**A0A287KCT0, Uncharacterized protein in Hordeum vulgare**

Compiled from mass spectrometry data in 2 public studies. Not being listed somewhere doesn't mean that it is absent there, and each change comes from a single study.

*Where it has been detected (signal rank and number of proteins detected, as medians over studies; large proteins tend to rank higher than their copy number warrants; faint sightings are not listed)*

* root tip	#1100 of 3900 (1 study)
* root	#840 of 1900 (1 study)
* shoot	#900 of 1800 (1 study)

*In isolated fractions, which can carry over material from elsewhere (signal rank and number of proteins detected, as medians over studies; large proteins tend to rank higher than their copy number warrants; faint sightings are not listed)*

* root tip, chromosomes	#830 of 3400 (1 study)
* root tip, chromosome-depleted fraction	#950 of 4200 (1 study)